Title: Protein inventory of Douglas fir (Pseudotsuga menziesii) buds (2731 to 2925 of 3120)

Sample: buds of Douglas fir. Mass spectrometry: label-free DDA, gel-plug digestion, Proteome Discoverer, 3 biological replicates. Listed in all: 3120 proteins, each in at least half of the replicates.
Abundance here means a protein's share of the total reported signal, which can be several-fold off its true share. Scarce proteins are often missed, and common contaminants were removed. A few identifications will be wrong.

PSME_00037977-RA (heat shock 22 kDa protein, mitochondrial isoform X1)	12 ppm
PSME_00042095-RA (short-chain dehydrogenase reductase 2a)	12 ppm, detected in 2 of 3
PSME_00053936-RA (not_annotated)	12 ppm
PSME_00044715-RA (isoflavone reductase-like protein)	12 ppm, detected in 2 of 3
PSME_00015027-RA (phosphoglucan phosphatase DSP4, amyloplastic)	12 ppm
PSME_00013308-RA (BAG family molecular chaperone regulator 1)	12 ppm
PSME_00005297-RA (probable inactive purple acid phosphatase 2)	12 ppm
PSME_00038090-RA (probable carboxylesterase 15)	12 ppm
PSME_00016649-RA (LOW QUALITY PROTEIN: CO(2)-response secreted protease)	12 ppm, detected in 2 of 3
PSME_00003289-RA (CCR4-NOT transcription complex subunit 1-like)	12 ppm, detected in 2 of 3
PSME_00054597-RA (early nodulin-like protein 1)	12 ppm
PSME_00021754-RA (putative methyltransferase DDB_G0268948)	12 ppm, detected in 2 of 3
PSME_00015327-RA (coatomer subunit beta'-2)	12 ppm
PSME_00007084-RA (probable glucan 1,3-beta-glucosidase A-like)	12 ppm
PSME_00007695-RA (phospho-2-dehydro-3-deoxyheptonate aldolase 2, chloroplastic)	11 ppm
PSME_00020687-RA (Periplasmic beta-glucosidase)	11 ppm
PSME_00032975-RA (putative quinone-oxidoreductase homolog, chloroplastic)	11 ppm, detected in 2 of 3
PSME_00026346-RA	11 ppm
PSME_00007961-RA (anther-specific proline-rich protein APG-like)	11 ppm, detected in 2 of 3
PSME_00000506-RA (elongation factor G-2, mitochondrial)	11 ppm
PSME_00041977-RA (homocysteine S-methyltransferase 2)	11 ppm
PSME_00038848-RA (granule-bound starch synthase 2, chloroplastic/amyloplastic)	11 ppm
PSME_00008088-RA (LOW QUALITY PROTEIN: probable alanine--tRNA ligase, chloroplastic)	11 ppm
PSME_00023641-RA (hyoscyamine 6-dioxygenase-like)	11 ppm
PSME_00044760-RA (protein LSM12 homolog A-like)	11 ppm
PSME_00031877-RA (aldo-keto reductase family 4 member C9)	11 ppm
PSME_00023244-RA (short-chain dehydrogenase reductase 2a-like)	11 ppm
PSME_00027723-RA (aldehyde dehydrogenase family 3 member H1-like isoform X2)	11 ppm
PSME_00048616-RA (histone deacetylase 19)	11 ppm
PSME_00049876-RA (probable xyloglucan endotransglucosylase/hydrolase protein 10)	11 ppm
PSME_00048429-RA (magnesium-protoporphyrin IX monomethyl ester)	11 ppm
PSME_00000450-RA (probable nucleolar protein 5-2)	11 ppm, detected in 2 of 3
PSME_00009293-RA (histone H1 linker)	11 ppm
PSME_00003765-RA (U-box domain-containing protein 4)	11 ppm
PSME_00018611-RA (splicing factor U2AF-associated protein 2 isoform X1)	11 ppm
PSME_00055764-RA (probable splicing factor 3A subunit 1)	11 ppm
PSME_00041528-RA (zeaxanthin epoxidase, chloroplastic isoform X3)	11 ppm
PSME_00019174-RA (probable beta-D-xylosidase 2)	11 ppm
PSME_00023714-RA (knob-associated histidine-rich protein-like)	11 ppm
PSME_00006949-RA (translational activator GCN1-like isoform X1)	11 ppm
PSME_00017025-RA (Non-specific phospholipase C6)	11 ppm
PSME_00006227-RA (pectinesterase QRT1)	11 ppm
PSME_00044482-RA (Uncharacterized protein isoform 1)	11 ppm
PSME_00003897-RA (protein argonaute 10, partial)	11 ppm
PSME_00039587-RA (ALG-2 interacting protein X)	11 ppm
PSME_00006031-RA (methylcrotonoyl-CoA carboxylase subunit alpha, mitochondrial-like)	11 ppm
PSME_00015393-RA (coatomer subunit beta-1)	11 ppm
PSME_00047366-RA (maturation protein PM3)	11 ppm, detected in 2 of 3
PSME_00047311-RA (GDSL esterase/lipase At1g28570-like isoform X3)	11 ppm
PSME_00002246-RA (reticuline oxidase)	11 ppm, detected in 2 of 3
PSME_00007503-RA (ADP-glucose pyrophosphorylase family protein)	11 ppm
PSME_00024021-RA (eukaryotic translation initiation factor 3 subunit L-like)	10 ppm
PSME_00022125-RA (12-oxophytodienoate reductase 2-like isoform X1)	10 ppm
PSME_00002674-RA (short-chain dehydrogenase reductase 2a-like)	10 ppm
PSME_00008761-RA (proline-rich receptor-like protein kinase PERK2)	10 ppm
PSME_00004917-RA (probable acyl-activating enzyme 18, peroxisomal isoform X1)	10 ppm
PSME_00027179-RA (heterogeneous nuclear ribonucleoprotein A1, A2/B1 homolog)	10 ppm, detected in 2 of 3
PSME_00015950-RA (serine/threonine-protein kinase 16)	10 ppm
PSME_00000873-RA (DNA-directed RNA polymerase II subunit 1)	10 ppm
PSME_00017062-RA	10 ppm
PSME_00047769-RA (glyoxylate/succinic semialdehyde reductase 1)	10 ppm
PSME_00041704-RA (UDP-glycosyltransferase 74E1)	10 ppm, detected in 2 of 3
PSME_00021195-RA (E3 ubiquitin-protein ligase UPL4)	10 ppm
PSME_00047839-RA (uninformative)	10 ppm, detected in 2 of 3
PSME_00038868-RA (beta-ureidopropionase)	10 ppm
PSME_00047660-RA (hyoscyamine 6-dioxygenase-like)	10 ppm
PSME_00004525-RA (LOW QUALITY PROTEIN: protein FAM184A)	10 ppm
PSME_00025958-RA (sucrose-phosphatase 2-like)	10 ppm
PSME_00053050-RA (translation initiation factor eIF-2B subunit epsilon)	9.9 ppm, detected in 2 of 3
PSME_00049017-RA (mannose-1-phosphate guanylyltransferase 1)	9.9 ppm
PSME_00033160-RA (pumilio homolog 1)	9.8 ppm, detected in 2 of 3
PSME_00019617-RA (adipocyte plasma membrane-associated protein-like)	9.8 ppm
PSME_00056585-RA (probable indole-3-acetic acid-amido synthetase GH3.5)	9.8 ppm
PSME_00026913-RA (Cultured cell, putative isoform 1)	9.8 ppm
PSME_00012675-RA (GDSL esterase/lipase At4g01130)	9.8 ppm
PSME_00015253-RA (26S proteasome non-ATPase regulatory subunit 13 homolog B)	9.7 ppm
PSME_00048671-RA (Flavonol 4'-sulfotransferase, putative)	9.7 ppm, detected in 2 of 3
PSME_00009432-RA (histone H2B.3)	9.7 ppm
PSME_00041149-RA (pyrophosphate-energized vacuolar membrane proton pump-like)	9.7 ppm
PSME_00002595-RA (3-methyl-2-oxobutanoate hydroxymethyltransferase 1, mitochondrial-like)	9.7 ppm
PSME_00018706-RA (IST1-like protein)	9.6 ppm
PSME_00026241-RA (probable receptor protein kinase TMK1)	9.6 ppm, detected in 2 of 3
PSME_00052508-RA (protein PSP2)	9.6 ppm
PSME_00025310-RA (LOW QUALITY PROTEIN: CLPTM1-like membrane protein cnrB)	9.6 ppm
PSME_00006764-RA (short-chain dehydrogenase reductase 2a-like)	9.6 ppm
PSME_00003901-RA (symplekin-like isoform X3)	9.5 ppm
PSME_00031053-RA (polyadenylate-binding protein RBP45 isoform X1)	9.5 ppm
PSME_00002680-RA (hydroquinone glucosyltransferase-like)	9.5 ppm
PSME_00011639-RA (LOW QUALITY PROTEIN: CO(2)-response secreted protease)	9.5 ppm, detected in 2 of 3
PSME_00005113-RA (Peroxidase 5)	9.4 ppm
PSME_00029523-RA (tyrosyl-DNA phosphodiesterase 2-like isoformX1)	9.4 ppm, detected in 2 of 3
PSME_00005463-RA (extensin)	9.4 ppm, detected in 2 of 3
PSME_00011211-RA (eukaryotic translation initiation factor 3 subunit E-like)	9.4 ppm
PSME_00055366-RA (glycine-rich RNA-binding, abscisic acid-inducible protein isoform X1)	9.4 ppm
PSME_00035247-RA (mannose-6-phosphate isomerase 1-like)	9.3 ppm
PSME_00003773-RA (malate synthase, glyoxysomal)	9.2 ppm
PSME_00055465-RA (dihydropyrimidinase)	9.2 ppm
PSME_00013661-RA ((RS)-norcoclaurine 6-O-methyltransferase-like)	9.2 ppm
PSME_00022548-RA (metacaspase-9-like)	9.1 ppm
PSME_00039738-RA (cytochrome P450 CYP736A12-like)	9.1 ppm
PSME_00014377-RA (glutathione-s-transferase theta, gst, putative)	9.1 ppm, detected in 2 of 3
PSME_00049467-RA (non-specific phospholipase C1)	9.1 ppm
PSME_00054060-RA (uninformative)	9.1 ppm, detected in 2 of 3
PSME_00016820-RA (AMP-activated kinase, gamma regulatory subunit, putative)	9.1 ppm, detected in 2 of 3
PSME_00050001-RA (bilirubin oxidase-like)	9.1 ppm, detected in 2 of 3
PSME_00041418-RA (not_annotated)	9 ppm
PSME_00003498-RA (protein MEMO1 homolog)	9 ppm, detected in 2 of 3
PSME_00009029-RA (kinesin-like protein KCA2 isoform X1)	9 ppm
PSME_00051954-RA (galactose oxidase-like)	9 ppm
PSME_00045974-RA (60S ribosomal protein L3)	9 ppm, detected in 2 of 3
PSME_00044818-RA (Uncharacterized protein isoform 2)	8.9 ppm
PSME_00004339-RA (11-beta-hydroxysteroid dehydrogenase 1B)	8.9 ppm
PSME_00015867-RA (serine/arginine-rich-splicing factor SR34)	8.9 ppm, detected in 2 of 3
PSME_00017171-RA (NAD(P)-linked oxidoreductase superfamily protein)	8.9 ppm, detected in 2 of 3
PSME_00014934-RA (aspartic proteinase Asp1)	8.8 ppm, detected in 2 of 3
PSME_00031100-RA (cyclic phosphodiesterase)	8.8 ppm
PSME_00028832-RA (zeaxanthin epoxidase, chloroplastic-like isoform X1)	8.7 ppm
PSME_00033948-RA (alpha,alpha-trehalose-phosphate synthase)	8.7 ppm
PSME_00038214-RA (ankyrin repeat domain-containing protein, chloroplastic)	8.7 ppm, detected in 2 of 3
PSME_00019732-RA (UF642 l-GalL-responsive protein 1)	8.7 ppm
PSME_00000557-RA (vacuolar-processing enzyme)	8.6 ppm
PSME_00001722-RA (probable rhamnogalacturonate lyase B)	8.6 ppm
PSME_00034021-RA (NECAP-like protein CG9132)	8.6 ppm, detected in 2 of 3
PSME_00051512-RA (coatomer subunit alpha-1)	8.6 ppm, detected in 2 of 3
PSME_00052011-RA (hydroquinone glucosyltransferase-like)	8.6 ppm
PSME_00007528-RA (universal stress protein A-like protein)	8.5 ppm, detected in 2 of 3
PSME_00014376-RA (UDP-glycosyltransferase 86A2)	8.5 ppm
PSME_00002652-RA (probable inositol oxygenase)	8.5 ppm, detected in 2 of 3
PSME_00019628-RA (26S proteasome non-ATPase regulatory subunit 5)	8.4 ppm
PSME_00036010-RA (heme-binding-like protein At3g10130, chloroplastic)	8.4 ppm
PSME_00010100-RA (probable receptor-like protein kinase At1g30570 isoform X1)	8.4 ppm
PSME_00021751-RA (putative methyltransferase DDB_G0268948)	8.4 ppm, detected in 2 of 3
PSME_00054191-RA (polygalacturonase-1 non-catalytic subunit beta-like)	8.4 ppm, detected in 2 of 3
PSME_00018818-RA (7-deoxyloganetin glucosyltransferase)	8.4 ppm, detected in 2 of 3
PSME_00011871-RA (FAD synthase)	8.3 ppm
PSME_00000854-RA (LRR receptor-like serine/threonine-protein kinase ERL1 isoform X1)	8.3 ppm
PSME_00033188-RA (probable pectinesterase/pectinesterase inhibitor 34)	8.3 ppm
PSME_00022541-RA (apoptotic chromatin condensation inducer in the nucleus isoform X1)	8.2 ppm, detected in 2 of 3
PSME_00004443-RA (UDP-N-acetylglucosamine diphosphorylase 1)	8.2 ppm
PSME_00033063-RA (tetrahydrocannabinolic acid synthase-like)	8.2 ppm
PSME_00035517-RA (coatomer subunit epsilon-1)	8.1 ppm
PSME_00019626-RA (multicopper oxidase LPR2-like)	8.1 ppm, detected in 2 of 3
PSME_00032499-RA (CCR4-NOT transcription complex subunit 1-like isoform X3)	8 ppm
PSME_00003888-RA (ER membrane protein complex subunit 1)	8 ppm, detected in 2 of 3
PSME_00021855-RA (7-deoxyloganetin glucosyltransferase)	8 ppm
PSME_00031220-RA (Phosphosulfolactate synthase)	8 ppm, detected in 2 of 3
PSME_00008230-RA (multiple organellar RNA editing factor 8, chloroplastic/mitochondrial-like)	8 ppm
PSME_00043959-RA (Laccase/Diphenol oxidase family protein isoform 1)	7.9 ppm
PSME_00042009-RA (beta-D-xylosidase 4)	7.9 ppm
PSME_00019699-RA (probable xyloglucan endotransglucosylase/hydrolase protein B)	7.9 ppm
PSME_00005678-RA (alpha-galactosidase)	7.9 ppm, detected in 2 of 3
PSME_00011878-RA (short-chain dehydrogenase TIC 32, chloroplastic)	7.8 ppm
PSME_00015164-RA (probable 6-phosphogluconolactonase 4, chloroplastic isoform X1)	7.8 ppm, detected in 2 of 3
PSME_00011787-RA (YTH domain-containing family protein 2)	7.8 ppm
PSME_00020574-RA (fasciclin-like arabinogalactan protein 4)	7.8 ppm
PSME_00009744-RA (protein TUNICAMYCIN INDUCED 1)	7.8 ppm
PSME_00050554-RA (wall-associated receptor kinase-like 10)	7.8 ppm
PSME_00042086-RA (proton pump-interactor 1)	7.8 ppm
PSME_00033818-RA (monocopper oxidase-like protein SKU5)	7.7 ppm
PSME_00037279-RA (GDSL esterase/lipase At1g71691-like)	7.7 ppm, detected in 2 of 3
PSME_00002654-RA (probable inositol oxygenase)	7.7 ppm, detected in 2 of 3
PSME_00008985-RA (histidine--tRNA ligase)	7.6 ppm, detected in 2 of 3
PSME_00017555-RA (SNF1-related protein kinase regulatory subunit gamma-1-like)	7.6 ppm
PSME_00026776-RA (aspartic proteinase nepenthesin-1)	7.6 ppm, detected in 2 of 3
PSME_00034295-RA (not_annotated)	7.6 ppm
PSME_00027428-RA	7.5 ppm, detected in 2 of 3
PSME_00028415-RA (translational activator GCN1)	7.5 ppm
PSME_00010236-RA (probable glutathione S-transferase)	7.5 ppm, detected in 2 of 3
PSME_00055611-RA (delta(24)-sterol reductase)	7.5 ppm, detected in 2 of 3
PSME_00015864-RA (YTH domain-containing family protein 1 isoform X1)	7.5 ppm
PSME_00034360-RA (histone H2A)	7.4 ppm
PSME_00003062-RA (vicilin-like antimicrobial peptides 2-2)	7.4 ppm
PSME_00004541-RA (Purple acid phosphatase precursor, putative)	7.4 ppm
PSME_00031972-RA (surfeit locus protein 1)	7.3 ppm
PSME_00052836-RA (aspartic proteinase nepenthesin-1-like)	7.3 ppm, detected in 2 of 3
PSME_00041217-RA (pumilio homolog 2-like)	7.3 ppm
PSME_00042511-RA (Thioredoxin)	7.3 ppm, detected in 2 of 3
PSME_00004321-RA (probable phenylalanine--tRNA ligase beta subunit)	7.3 ppm
PSME_00051380-RA (LOW QUALITY PROTEIN: U5 small nuclear ribonucleoprotein 200 kDa helicase-like)	7.2 ppm
PSME_00002437-RA (protein decapping 5 isoform X1)	7.2 ppm
PSME_00056127-RA (acetyl-CoA carboxylase beta subunit (chloroplast))	7.1 ppm, detected in 2 of 3
PSME_00010379-RA (not_annotated)	7.1 ppm
PSME_00039681-RA (Nucleotide-diphospho-sugar transferase family protein)	7.1 ppm
PSME_00021154-RA (E3 ubiquitin-protein ligase KEG-like isoform X2)	7.1 ppm
PSME_00054700-RA (UDP-glycosyltransferase 85A2-like)	7.1 ppm, detected in 2 of 3
PSME_00005054-RA (17.1 kDa class II heat shock protein)	7.1 ppm, detected in 2 of 3
PSME_00032680-RA (late embryogenesis abundant protein D-34-like)	7 ppm, detected in 2 of 3
PSME_00024205-RA (glucose-1-phosphate adenylyltransferase large subunit 1)	7 ppm
PSME_00046317-RA (Uncharacterized protein isoform 1)	7 ppm, detected in 2 of 3
PSME_00038438-RA (zeatin O-glucosyltransferase-like)	7 ppm, detected in 2 of 3
PSME_00028437-RA (phytochrome-associated serine/threonine-protein phosphatase)	7 ppm
PSME_00008912-RA (nicotinamidase 2)	7 ppm
PSME_00012432-RA (LOW QUALITY PROTEIN: late embryogenesis abundant protein D-34)	7 ppm
PSME_00003670-RA (galactose oxidase)	6.9 ppm
PSME_00003039-RA (probable aquaporin PIP2-2)	6.9 ppm, detected in 2 of 3